CHLRE_03g168200v5 Cilia- and flagella-associated protein 69 ARM repeats domain-containing protein, Chlamydomonas reinhardtii [A0A2K3DWV9]

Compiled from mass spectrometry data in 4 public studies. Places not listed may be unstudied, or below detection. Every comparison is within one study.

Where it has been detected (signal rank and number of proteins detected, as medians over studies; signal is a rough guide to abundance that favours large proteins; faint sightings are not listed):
- cultured cells; no. 4900 of 9200 (2 studies, 4800 to 5000)

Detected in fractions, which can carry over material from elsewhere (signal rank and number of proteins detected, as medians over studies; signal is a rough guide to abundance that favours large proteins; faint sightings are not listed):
- cilia; no. 130 of 1100 (1 study)
- cultured cells, cilia; no. 160 of 820 (1 study)